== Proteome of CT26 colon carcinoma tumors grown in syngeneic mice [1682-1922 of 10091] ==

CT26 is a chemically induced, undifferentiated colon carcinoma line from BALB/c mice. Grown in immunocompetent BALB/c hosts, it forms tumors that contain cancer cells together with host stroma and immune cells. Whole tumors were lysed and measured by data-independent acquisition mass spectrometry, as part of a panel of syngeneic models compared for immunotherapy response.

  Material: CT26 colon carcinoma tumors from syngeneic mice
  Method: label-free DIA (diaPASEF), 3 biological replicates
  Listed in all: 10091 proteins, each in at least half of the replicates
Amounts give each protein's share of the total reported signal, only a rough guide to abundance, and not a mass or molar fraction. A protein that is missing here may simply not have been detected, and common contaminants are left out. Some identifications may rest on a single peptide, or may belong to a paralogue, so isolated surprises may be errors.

gene_name	protein_id	protein	amount (ppm)	seen_in
Asns	Q61024	Asparagine synthetase [glutamine-hydrolyzing]	92	3/3
Pcyox1	Q9CQF9	Prenylcysteine oxidase 1	92	3/3
Tiprl	Q8BH58	TIP41-like protein	92	3/3
Adsl	P54822	Adenylosuccinate lyase	92	3/3
Tmem87a	Q8BXN9	Transmembrane protein 87A	92	3/3
Slc16a3	P57787	Monocarboxylate transporter 4	92	3/3
Spta1	P08032	Spectrin alpha chain, erythrocytic 1	92	3/3
Cox6c	Q9CPQ1	Cytochrome c oxidase subunit 6C	92	3/3
Rab11fip1	Q9D620	Rab11 family-interacting protein 1	92	3/3
Wdr75	Q3U821	WD repeat-containing protein 75	92	3/3
Slit2	Q9R1B9	Slit homolog 2 protein	92	3/3
Fermt3	Q8K1B8	Fermitin family homolog 3	91	3/3
Pfdn1	Q9CWM4	Prefoldin subunit 1	91	3/3
Fads1	Q920L1	Acyl-CoA (8-3)-desaturase	91	3/3
Selenof	Q9ERR7	Selenoprotein F	91	3/3
Mrpl21	Q9D1N9	Large ribosomal subunit protein bL21m	91	3/3
Naa50	Q6PGB6	N-alpha-acetyltransferase 50	91	3/3
Baz1b	Q9Z277	Tyrosine-protein kinase BAZ1B	91	3/3
Pttg1ip	Q8R143	Pituitary tumor-transforming gene 1 protein-interacting protein	91	3/3
Znf207	Q9JMD0	BUB3-interacting and GLEBS motif-containing protein ZNF207	91	3/3
Slk	O54988	STE20-like serine/threonine-protein kinase	91	3/3
Ppp1r18	Q8BQ30	Phostensin	91	3/3
Slfn8	B1ARD8	Schlafen family member 8	91	3/3
Ppif	Q99KR7	Peptidyl-prolyl cis-trans isomerase F, mitochondrial	91	3/3
Gtpbp4	Q99ME9	GTP-binding protein 4	91	3/3
Ndufa6	Q9CQZ5	NADH dehydrogenase [ubiquinone] 1 alpha subcomplex subunit 6	90	3/3
Far1	Q922J9	Fatty acyl-CoA reductase 1	90	3/3
Nup155	Q99P88	Nuclear pore complex protein Nup155	90	3/3
Rhot1	Q8BG51	Mitochondrial Rho GTPase 1	90	3/3
Rock2	P70336	Rho-associated protein kinase 2	90	3/3
Nab2	Q61127	NGFI-A-binding protein 2	90	3/3
Exosc6	Q8BTW3	Exosome complex component MTR3	90	3/3
Cd68	P31996	Macrosialin	89	3/3
Igf2bp2	Q5SF07	Insulin-like growth factor 2 mRNA-binding protein 2	89	3/3
Pno1	Q9CPS7	RNA-binding protein PNO1	89	3/3
Oxsr1	Q6P9R2	Serine/threonine-protein kinase OSR1	89	3/3
Erg28	Q9ERY9	Ergosterol biosynthetic protein 28 homolog	89	3/3
Pbdc1	Q9D0B6	Protein PBDC1	89	3/3
Rab8b	P61028	Ras-related protein Rab-8B	89	3/3
Msh6	P54276	DNA mismatch repair protein Msh6	89	3/3
Gng5	Q80SZ7	Guanine nucleotide-binding protein G(I)/G(S)/G(O) subunit gamma-5	89	3/3
Comtd1	Q8BIG7	Catechol O-methyltransferase domain-containing protein 1	89	3/3
Pfdn5	Q9WU28	Prefoldin subunit 5	89	3/3
Csde1	Q91W50	Cold shock domain-containing protein E1	89	3/3
Ptpra	P18052	Receptor-type tyrosine-protein phosphatase alpha	88	3/3
Lsm12	Q9D0R8	Protein LSM12	88	3/3
Gmds	Q8K0C9	GDP-mannose 4,6 dehydratase	88	3/3
Prkacb	P68181	cAMP-dependent protein kinase catalytic subunit beta	88	3/3
Emc6	Q9CQW0	ER membrane protein complex subunit 6	88	3/3
Ampd2	Q9DBT5	AMP deaminase 2	88	3/3
Uchl5	Q9WUP7	Ubiquitin carboxyl-terminal hydrolase isozyme L5	88	3/3
Pdk1	Q8BFP9	[Pyruvate dehydrogenase (acetyl-transferring)] kinase isozyme 1, mitochondrial	88	3/3
Emc8	O70378	ER membrane protein complex subunit 8	88	3/3
Stx7	O70439	Syntaxin-7	88	3/3
Mrps23	Q8VE22	Small ribosomal subunit protein mS23	88	3/3
Clic5	Q8BXK9	Chloride intracellular channel protein 5	88	3/3
Pcyox1l	Q8C7K6	Prenylcysteine oxidase 1-like	88	3/3
Sf3a2	Q62203	Splicing factor 3A subunit 2	88	3/3
Ca2	P00920	Carbonic anhydrase 2	88	3/3
Chchd6	Q91VN4	MICOS complex subunit Mic25	88	3/3
Auh	Q9JLZ3	Methylglutaconyl-CoA hydratase, mitochondrial	87	3/3
Dhodh	O35435	Dihydroorotate dehydrogenase (quinone), mitochondrial	87	3/3
Gstm2	P15626	Glutathione S-transferase Mu 2	87	3/3
Timm17b	Q9Z0V7	Mitochondrial import inner membrane translocase subunit Tim17-B	87	3/3
Atp13a1	Q9EPE9	Endoplasmic reticulum transmembrane helix translocase	87	3/3
Eif1ax	Q8BMJ3	Eukaryotic translation initiation factor 1A, X-chromosomal	87	3/3
Ctnna1	P26231	Catenin alpha-1	87	3/3
Cops5	O35864	COP9 signalosome complex subunit 5	87	3/3
Dync1li2	Q6PDL0	Cytoplasmic dynein 1 light intermediate chain 2	87	3/3
Cuta	Q9CQ89	Protein CutA	87	3/3
Mt-Cyb	P00158	Cytochrome b	87	3/3
Vti1b	O88384	Vesicle transport through interaction with t-SNAREs homolog 1B	87	3/3
Chmp2a	Q9DB34	Charged multivesicular body protein 2a	87	3/3
Cmpk1	Q9DBP5	UMP-CMP kinase	87	3/3
Magt1	Q9CQY5	Dolichyl-diphosphooligosaccharide--protein glycosyltransferase subunit MAGT1	87	3/3
Ddx42	Q810A7	ATP-dependent RNA helicase DDX42	87	3/3
Ssbp1	Q9CYR0	Single-stranded DNA-binding protein, mitochondrial	87	3/3
Fkbp9	Q9Z247	Peptidyl-prolyl cis-trans isomerase FKBP9	86	3/3
Vav3	Q9R0C8	Guanine nucleotide exchange factor VAV3	86	3/3
Dhcr7	O88455	7-dehydrocholesterol reductase	86	3/3
Sart3	Q9JLI8	Spliceosome associated factor 3, U4/U6 recycling protein	86	3/3
Tjp1	P39447	Tight junction protein 1	86	3/3
Ptgs2	Q05769	Prostaglandin G/H synthase 2	86	3/3
Gna13	P27601	Guanine nucleotide-binding protein subunit alpha-13	86	3/3
Hnrnpul1	Q8VDM6	Heterogeneous nuclear ribonucleoprotein U-like protein 1	86	3/3
Naga	Q9QWR8	Alpha-N-acetylgalactosaminidase	86	3/3
Utp18	Q5SSI6	U3 small nucleolar RNA-associated protein 18 homolog	86	3/3
Clic4	Q9QYB1	Chloride intracellular channel protein 4	86	3/3
Acad10	Q8K370	Acyl-CoA dehydrogenase family member 10	86	3/3
Rdh11	Q9QYF1	Retinol dehydrogenase 11	86	3/3
Rab43	Q8CG50	Ras-related protein Rab-43	86	3/3
Cope	O89079	Coatomer subunit epsilon	86	3/3
Npepps	Q11011	Puromycin-sensitive aminopeptidase	86	3/3
Xrcc6	P23475	X-ray repair cross-complementing protein 6	86	3/3
Hspa14	Q99M31	Heat shock 70 kDa protein 14	86	3/3
Nudcd2	Q9CQ48	NudC domain-containing protein 2	85	3/3
Pitpna	P53810	Phosphatidylinositol transfer protein alpha isoform	85	3/3
Rras2	P62071	Ras-related protein R-Ras2	85	3/3
Larp1	Q6ZQ58	La-related protein 1	85	3/3
Thoc1	Q8R3N6	THO complex subunit 1	85	3/3
Ptpn6	P29351	Tyrosine-protein phosphatase non-receptor type 6	85	3/3
Ubr5	Q80TP3	E3 ubiquitin-protein ligase UBR5	85	3/3
Blvra	Q9CY64	Biliverdin reductase A	85	3/3
Timm13	P62075	Mitochondrial import inner membrane translocase subunit Tim13	84	3/3
Atp6v1f	Q9D1K2	V-type proton ATPase subunit F	84	3/3
Clpx	Q9JHS4	ATP-dependent clpX-like chaperone, mitochondrial	84	3/3
Cst3	P21460	Cystatin-C	84	3/3
Mrpl38	Q8K2M0	Large ribosomal subunit protein mL38	84	3/3
Rasal1	Q9Z268	RasGAP-activating-like protein 1	84	3/3
Ubl4a	P21126	Ubiquitin-like protein 4A	84	3/3
Naa10	Q9QY36	N-alpha-acetyltransferase 10	84	3/3
Col1a1	P11087	Collagen alpha-1(I) chain	84	3/3
Ppil1	Q9D0W5	Peptidyl-prolyl cis-trans isomerase-like 1	84	3/3
Ag2	Q3UPL5	Uncharacterized protein C11orf96 homolog	84	2/3
Fech	P22315	Ferrochelatase, mitochondrial	84	3/3
Stk24	Q99KH8	Serine/threonine-protein kinase 24	84	3/3
Abhd16a	Q9Z1Q2	Phosphatidylserine lipase ABHD16A	84	3/3
Cpsf6	Q6NVF9	Cleavage and polyadenylation specificity factor subunit 6	84	3/3
Ifi44	Q8BV66	Interferon-induced protein 44	84	3/3
Uba6	Q8C7R4	Ubiquitin-like modifier-activating enzyme 6	84	3/3
Mpp1	P70290	55 kDa erythrocyte membrane protein	83	3/3
Arhgap17	Q3UIA2	Rho GTPase-activating protein 17	83	3/3
Mpst	Q99J99	3-mercaptopyruvate sulfurtransferase	83	3/3
Tmx2	Q9D710	Thioredoxin-related transmembrane protein 2	83	3/3
Dnmt1	P13864	DNA (cytosine-5)-methyltransferase 1	83	3/3
Naa16	Q9DBB4	N-alpha-acetyltransferase 16, NatA auxiliary subunit	83	3/3
Pdcd10	Q8VE70	Programmed cell death protein 10	83	3/3
Gpx3	P46412	Glutathione peroxidase 3	83	3/3
Ndufa12	Q7TMF3	NADH dehydrogenase [ubiquinone] 1 alpha subcomplex subunit 12	83	3/3
Isoc1	Q91V64	Isochorismatase domain-containing protein 1	83	3/3
Acaa2	Q8BWT1	3-ketoacyl-CoA thiolase, mitochondrial	83	3/3
Gng10	Q9CXP8	Guanine nucleotide-binding protein G(I)/G(S)/G(O) subunit gamma-10	83	3/3
Slirp	Q9D8T7	SRA stem-loop-interacting RNA-binding protein, mitochondrial	83	3/3
Drg1	P32233	Developmentally-regulated GTP-binding protein 1	83	3/3
Ces1c	P23953	Carboxylesterase 1C	83	3/3
Ltf	P08071	Lactotransferrin	83	3/3
Ighg2b	P01867	Immunoglobulin heavy constant gamma 2B	83	3/3
Nol11	Q8BJW5	Nucleolar protein 11	82	3/3
Tmem214	Q8BM55	Transmembrane protein 214	82	3/3
Ist1	Q9CX00	IST1 homolog	82	3/3
Lrrc47	Q505F5	Leucine-rich repeat-containing protein 47	82	3/3
Ndufs5	Q99LY9	NADH dehydrogenase [ubiquinone] iron-sulfur protein 5	82	3/3
Coq9	Q8K1Z0	Ubiquinone biosynthesis protein COQ9, mitochondrial	82	3/3
Tmem165	P52875	Putative divalent cation/proton antiporter TMEM165	82	3/3
Gzmc	P08882	Granzyme C	82	3/3
Cdc37	Q61081	Hsp90 co-chaperone Cdc37	82	3/3
Stim1	P70302	Stromal interaction molecule 1	82	3/3
Lsm6	P62313	U6 snRNA-associated Sm-like protein LSm6	82	3/3
Nploc4	P60670	Nuclear protein localization protein 4 homolog	82	3/3
Abcf2	Q99LE6	ATP-binding cassette sub-family F member 2	82	3/3
P4ha2	Q60716	Prolyl 4-hydroxylase subunit alpha-2	82	3/3
Enpp4	Q8BTJ4	Bis(5'-adenosyl)-triphosphatase enpp4	82	3/3
Acsl4	Q9QUJ7	Long-chain-fatty-acid--CoA ligase 4	82	3/3
Cebpz	P53569	CCAAT/enhancer-binding protein zeta	82	3/3
Stag2	O35638	Cohesin subunit SA-2	82	3/3
Tbc1d15	Q9CXF4	TBC1 domain family member 15	82	3/3
Serpina3m	Q03734	Serine protease inhibitor A3M	82	3/3
Xrn2	Q9DBR1	5'-3' exoribonuclease 2	81	3/3
Ncoa5	Q91W39	Nuclear receptor coactivator 5	81	3/3
P01915	P01915	H-2 class II histocompatibility antigen, E-D beta chain	81	3/3
Ptprd	Q64487	Receptor-type tyrosine-protein phosphatase delta	81	3/3
Pex11b	Q9Z210	Peroxisomal membrane protein 11B	81	3/3
Tagln3	Q9R1Q8	Transgelin-3	81	3/3
Csk	P41241	Tyrosine-protein kinase CSK	81	3/3
Tfrc	Q62351	Transferrin receptor protein 1	81	3/3
Dpp3	Q99KK7	Dipeptidyl peptidase 3	81	3/3
Pmm2	Q9Z2M7	Phosphomannomutase 2	81	3/3
H2-Ab1	P14483	H-2 class II histocompatibility antigen, A beta chain	81	3/3
Mlkl	Q9D2Y4	Mixed lineage kinase domain-like protein	81	3/3
Scrib	Q80U72	Protein scribble homolog	81	3/3
Polr2b	Q8CFI7	DNA-directed RNA polymerase II subunit RPB2	81	3/3
Peak1	Q69Z38	Inactive tyrosine-protein kinase PEAK1	81	3/3
Arfip1	G5E8V9	Arfaptin-1	81	3/3
Sec23a	Q01405	Protein transport protein Sec23A	81	3/3
Mrps18b	Q99N84	Small ribosomal subunit protein mS40	81	3/3
Hspbp1	Q99P31	Hsp70-binding protein 1	81	3/3
Smarcc1	P97496	SWI/SNF complex subunit SMARCC1	81	3/3
Nup88	Q8CEC0	Nuclear pore complex protein Nup88	80	3/3
Sh3kbp1	Q8R550	SH3 domain-containing kinase-binding protein 1	80	3/3
Msmo1	Q9CRA4	Methylsterol monooxygenase 1	80	3/3
Utp20	Q5XG71	Small subunit processome component 20 homolog	80	3/3
Utp4	Q8R2N2	U3 small nucleolar RNA-associated protein 4 homolog	80	3/3
Luc7l	Q9CYI4	Putative RNA-binding protein Luc7-like 1	80	3/3
Rbm25	B2RY56	RNA-binding protein 25	80	3/3
Cbfb	Q08024	Core-binding factor subunit beta	80	3/3
Abi1	Q8CBW3	Abl interactor 1	80	3/3
Tgoln1	Q62313	Trans-Golgi network integral membrane protein 1	80	3/3
Supt5h	O55201	Transcription elongation factor SPT5	80	3/3
Cpsf3	Q9QXK7	Cleavage and polyadenylation specificity factor subunit 3	80	3/3
Usp39	Q3TIX9	Ubiquitin carboxyl-terminal hydrolase 39	80	3/3
Drg2	Q9QXB9	Developmentally-regulated GTP-binding protein 2	80	3/3
Fcgr1	P26151	High affinity immunoglobulin gamma Fc receptor I	80	3/3
Smarcc2	Q6PDG5	SWI/SNF complex subunit SMARCC2	80	3/3
Rrp12	Q6P5B0	RRP12-like protein	79	3/3
Ecpas	Q6PDI5	Proteasome adapter and scaffold protein ECM29	79	3/3
Prickle1	Q3U5C7	Prickle-like protein 1	79	3/3
Mrps15	Q9DC71	Small ribosomal subunit protein uS15m	79	3/3
Exosc2	Q8VBV3	Exosome complex component RRP4	79	3/3
Cstf3	Q99LI7	Cleavage stimulation factor subunit 3	79	3/3
Rcc1	Q8VE37	Regulator of chromosome condensation	79	3/3
Lsm2	O35900	U6 snRNA-associated Sm-like protein LSm2	79	3/3
Lamp2	P17047	Lysosome-associated membrane glycoprotein 2	79	3/3
Cul2	Q9D4H8	Cullin-2	79	3/3
Aaas	P58742	Aladin	79	3/3
Opa1	P58281	Dynamin-like GTPase OPA1, mitochondrial	79	3/3
Lig1	P37913	DNA ligase 1	79	3/3
Rpf2	Q9JJ80	Ribosome production factor 2 homolog	78	3/3
Slc35b2	Q91ZN5	Adenosine 3'-phospho 5'-phosphosulfate transporter 1	78	3/3
Pelp1	Q9DBD5	Proline-, glutamic acid- and leucine-rich protein 1	78	3/3
Pak2	Q8CIN4	Serine/threonine-protein kinase PAK 2	78	3/3
Rida	P52760	2-iminobutanoate/2-iminopropanoate deaminase	78	3/3
Dynlrb1	P62627	Dynein light chain roadblock-type 1	78	3/3
Serpinf2	Q61247	Alpha-2-antiplasmin	78	3/3
Adh7	Q64437	All-trans-retinol dehydrogenase [NAD(+)] ADH7	78	3/3
Lsp1	P19973	Lymphocyte-specific protein 1	78	3/3
Cpsf1	Q9EPU4	Cleavage and polyadenylation specificity factor subunit 1	78	3/3
Tmem205	Q91XE8	Transmembrane protein 205	78	3/3
Pon1	P52430	Serum paraoxonase/arylesterase 1	78	3/3
Abhd14b	Q8VCR7	Putative protein-lysine deacylase ABHD14B	78	3/3
Dctn5	Q9QZB9	Dynactin subunit 5	78	3/3
Dguok	Q9QX60	Deoxyguanosine kinase, mitochondrial	78	3/3
Igf1r	Q60751	Insulin-like growth factor 1 receptor	78	3/3
Nmral1	Q8K2T1	NmrA-like family domain-containing protein 1	78	3/3
U2af1l4	Q8BGJ9	Splicing factor U2AF 26 kDa subunit	78	3/3
Ythdf3	Q8BYK6	YTH domain-containing family protein 3	77	3/3
Ifitm2	Q99J93	Interferon-induced transmembrane protein 2	77	3/3
Tsfm	Q9CZR8	Elongation factor Ts, mitochondrial	77	3/3
mt-Co3	P00416	Cytochrome c oxidase subunit 3	77	3/3
Rufy1	Q8BIJ7	RUN and FYVE domain-containing protein 1	77	3/3
Rbm28	Q8CGC6	RNA-binding protein 28	77	3/3
Tapbpl	Q8VD31	Tapasin-related protein	77	3/3
P01631	P01631	Ig kappa chain V-II region 26-10	77	3/3
Prpf3	Q922U1	U4/U6 small nuclear ribonucleoprotein Prp3	77	3/3
Mpc2	Q9D023	Mitochondrial pyruvate carrier 2	77	3/3
Hrg	Q9ESB3	Histidine-rich glycoprotein	77	3/3
Usp7	Q6A4J8	Ubiquitin carboxyl-terminal hydrolase 7	77	3/3
Dbnl	Q62418	Drebrin-like protein	77	3/3
Galnt2	Q6PB93	Polypeptide N-acetylgalactosaminyltransferase 2	77	3/3
Lss	Q8BLN5	Lanosterol synthase	77	3/3
Macf1	Q9QXZ0	Microtubule-actin cross-linking factor 1, isoforms 1/2/3/4	77	3/3
Cpne2	P59108	Copine-2	76	3/3